OCH1 (Initiation-specific alpha-1,6-mannosyltransferase), Candida albicans

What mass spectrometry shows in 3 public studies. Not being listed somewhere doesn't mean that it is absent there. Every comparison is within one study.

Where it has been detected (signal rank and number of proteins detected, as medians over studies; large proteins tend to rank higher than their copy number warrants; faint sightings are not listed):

- cultured cells [#2100 of 4300 (1 study)]
- bone marrow-derived macrophages (Mus musculus with Candida albicans) [#5900 of 9300 (1 study)]

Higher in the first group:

- Spider medium vs YNB minimal medium [Candida albicans SC5314 cells]: 2.2× (n=4)